## B2R5H0, Protein S100, Homo sapiens

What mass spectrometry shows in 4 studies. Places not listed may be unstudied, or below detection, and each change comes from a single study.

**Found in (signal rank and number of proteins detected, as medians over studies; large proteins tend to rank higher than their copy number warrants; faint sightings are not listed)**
• craniopharyngioma — no. 160 of 5300 (1 study)
• hTERT-BJ-5ta fibroblasts — no. 600 of 2300 (1 study)

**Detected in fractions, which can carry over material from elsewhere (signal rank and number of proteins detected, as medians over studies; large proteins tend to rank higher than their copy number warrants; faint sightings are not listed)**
• UL3 cells, acid-soluble proteins — no. 36 of 340 (1 study)

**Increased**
• triple-negative breast tumor vs matched adjacent non-tumor tissue [surgically resected breast tissue from patients with triple-negative breast cancer]: 1.7-fold (n=9)